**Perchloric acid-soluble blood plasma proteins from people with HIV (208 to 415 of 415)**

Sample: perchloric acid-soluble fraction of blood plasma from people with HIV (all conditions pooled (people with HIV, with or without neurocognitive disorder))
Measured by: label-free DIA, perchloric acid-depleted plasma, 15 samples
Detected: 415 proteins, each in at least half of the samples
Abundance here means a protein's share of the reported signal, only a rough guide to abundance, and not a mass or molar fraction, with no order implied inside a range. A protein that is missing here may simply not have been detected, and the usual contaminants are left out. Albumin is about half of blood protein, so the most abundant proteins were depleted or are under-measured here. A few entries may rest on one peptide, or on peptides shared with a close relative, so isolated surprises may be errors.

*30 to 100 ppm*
ADAMDEC1 [O15204]
ADAMTS2 [O95450]
ADGRF5 [Q8IZF2]
ADIRF [Q15847]
ADM [P35318]
ALCAM [Q13740]
APOB [P04114]
APOC4 [P55056]
APOF [Q13790]
APOL1 [O14791]
APOM [O95445]
ARHGAP45 [Q92619]
ARHGDIB [P52566]
AXL [P30530]
B2M [P61769]
BCAN [Q96GW7]
BOC [Q9BWV1]
BTD [P43251]
C1QA [P02745]
C1QB [P02746]
C1R [P00736]
C1S [P09871]
C4B [P0C0L5]
C5 [P01031]
C8B [P07358]
CALD1 [Q05682]
CCDC80 [Q76M96]
CD14 [P08571]
CD99 [P14209]
CDH5 [P33151]
CDV3 [Q9UKY7]
CFP [P27918]
CLEC3B [P05452]
COL14A1 [Q05707]
COL1A1 [P02452]
COL1A2 [P08123]
CORO1A [P31146]
CPB2 [Q96IY4]
CRP [P02741]
CTRB1/CTRB2 [P17538]
DAP [P51397]
DIAPH1 [O60610]
DMKN [Q6E0U4]
DPEP2 [Q9H4A9]
ECM1 [Q16610]
EFNA1 [P20827]
EGFR [P00533]
ELN [P15502]
EMILIN2 [Q9BXX0]
ENG [P17813]
F2 [P00734]
F8 [P00451]
FGL2 [Q14314]
FSTL1 [Q12841]
GGCT [O75223]
GGH [Q92820]
GM2A [P17900]
GP6 [Q9HCN6]
GPNMB [Q14956]
GSN [P06396]
H1-4/H1-3/H1-2 [P10412]
H1-5 [P16401]
HBD [P02042]
HMGB1P1/HMGB1 [B2RPK0]
IGFBP5 [P24593]
IGFBP6 [P24592]
IGFBP7 [Q16270]
IGHG4 [P01861]
IGHV1-8 [P0DP01]
IGHV3-15 [A0A0B4J1V0]
IGHV3-23 [P01764]
IGHV4-34 [P06331]
IGKV1-16 [P04430]
IGKV1-6 [A0A0C4DH72]
IGKV1-8 [A0A0C4DH67]
IGKV1D-13/IGKV1-13 [A0A0B4J2D9]
IGLV2-11 [P01706]
IGLV3-27 [P01718]
IL18BP [O95998]
IL6ST [P40189]
ITIH1 [P19827]
KIAA2013 [Q8IYS2]
KLKB1 [P03952]
LASP1 [Q14847]
LBP [P18428]
LILRA3 [Q8N6C8]
LTBP1 [Q14766]
LTBP2 [Q14767]
MARCKS [P29966]
MERTK [Q12866]
MFAP5 [Q13361]
MYH7 [P12883]
NCAM1 [P13591]
NPC2 [P61916]
NUCB1 [Q02818]
OGN [P20774]
PDCD1LG2 [Q9BQ51]
PDGFB [P01127]
PDLIM1 [O00151]
PGLYRP2 [Q96PD5]
PI16 [Q6UXB8]
PI3 [P19957]
PRELP [P51888]
PROS1 [P07225]
QSOX1 [O00391]
RIPPLY3/DYDC2 [P57055]
RPL29 [P47914]
SAA2 [P0DJI9]
SERPINA10 [Q9UK55]
SERPINF1 [P36955]
SH3BGRL2 [Q9UJC5]
SIRPA [P78324]
SMR3B [P02814]
SRL [Q86TD4]
SUSD5 [O60279]
TAGLN2/TAGLN3 [P37802]
TGOLN2 [O43493]
TUBA8 [Q9NY65]
TUBB/TUBB2A/TUBB2B [P07437]
VASN [Q6EMK4]
VASP [P50552]
VCAM1 [P19320]

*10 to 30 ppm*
ADAM9 [Q13443]
ADIPOQ [Q15848]
AHNAK [Q09666]
BST2 [Q10589]
C4BPA [P04003]
C6 [P13671]
C7 [P10643]
C8G [P07360]
CA1 [P00915]
CAST [P20810]
CD74 [P04233]
CDS2 [O95674]
CFHR3 [Q02985]
CHGA [P10645]
CTSG [P08311]
DSG3 [P32926]
ELANE [P08246]
ENSA [O43768]
EPB41 [P11171]
F9 [P00740]
FAS [P25445]
FCN3 [O75636]
FYB1 [O15117]
GPLD1 [P80108]
GTF2IRD2 [Q86UP8]
HMGB2 [P26583]
HNRNPC [P07910]
HYOU1 [Q9Y4L1]
IGFBP4 [P22692]
IGHV1-18 [A0A0C4DH31]
IGHV1-24 [A0A0C4DH33]
IGHV1-69D [A0A0B4J2H0]
IGHV2-26 [A0A0B4J1V2]
IGHV2-5 [P01817]
IGHV2-70D [A0A0C4DH43]
IGHV4-4 [A0A075B6R2]
IGKV1-27 [A0A075B6S5]
IGKV1-39/IGKV1D-39 [P01597]
IGLV2-14 [P01704]
ITIH3 [Q06033]
LAIR1 [Q6GTX8]
LCP2 [Q13094]
LDB3 [O75112]
LSR [Q86X29]
MB [P02144]
MCAM [P43121]
MENT [Q9BUN1]
MYH1 [P12882]
MYH2 [Q9UKX2]
MYORG [Q6NSJ0]
MYOZ1 [Q9NP98]
NPPC [P23582]
P04745 – Alpha-amylase 1
P0DOX3 – Immunoglobulin delta heavy chain
PCBP1 [Q15365]
PDLIM5 [Q96HC4]
PIGR [P01833]
POSTN [Q15063]
PPP2CB [P62714]
PRB4/PRB3 [P10163]
PRSS23 [O95084]
REG1B [P48304]
RIDA [P52758]
S100A11 [P31949]
SEMG1/SEMG2 [P04279]
SLC8A1/NACA [P32418]
SUMO3/SUMO2/SUMO4 [P55854]
TMEM40 [Q8WWA1]
TYRO3 [Q06418]
VIM [P08670]
WDR44 [Q5JSH3]

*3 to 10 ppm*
CBLN1 [P23435]
CD109 [Q6YHK3]
CRACD [Q6ZU35]
DSP [P15924]
F12 [P00748]
F13A1 [P00488]
IGHV4-28 [A0A0C4DH34]
IGKV1D-8 [A0A087WSZ0]
JUP [P14923]
KLRK1 [P26718]
MYEOV [Q96EZ4]
PCNP [Q8WW12]
PRTN3 [P24158]
PTPN12 [Q05209]
SERPINE2 [P07093]